Title: SIGLEC14 – Sialic acid-binding Ig-like lectin 14, Homo sapiens

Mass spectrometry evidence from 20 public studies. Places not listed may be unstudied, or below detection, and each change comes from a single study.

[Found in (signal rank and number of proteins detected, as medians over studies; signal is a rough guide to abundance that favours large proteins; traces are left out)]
• blood neutrophils	rank 740 of 4000 (5 studies, 650 to 2500)
• cerebrospinal fluid	rank 620 of 1200 (5 studies, 500 to 870)
• bronchoalveolar lavage fluid	rank 1700 of 4600 (1 study)
• uterine fluid	rank 1400 of 2400 (1 study)
• iPSC-derived macrophages	rank 3100 of 9100 (1 study)
• neutrophils	rank 2200 of 3200 (1 study)
• low-density neutrophils	rank 2200 of 3200 (1 study)

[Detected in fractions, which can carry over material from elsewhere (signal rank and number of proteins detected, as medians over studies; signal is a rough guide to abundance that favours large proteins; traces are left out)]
• blood plasma, depleted of abundant proteins	rank 380 of 1600 (3 studies, 240 to 570)

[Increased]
• recipients 4 weeks after transplantation vs donors before transplantation, in urine of people in living kidney transplantation: 4.4-fold (n=23)

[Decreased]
• subarachnoid hemorrhage vs control, in cerebrospinal fluid from human patients: 2.1-fold (n=4)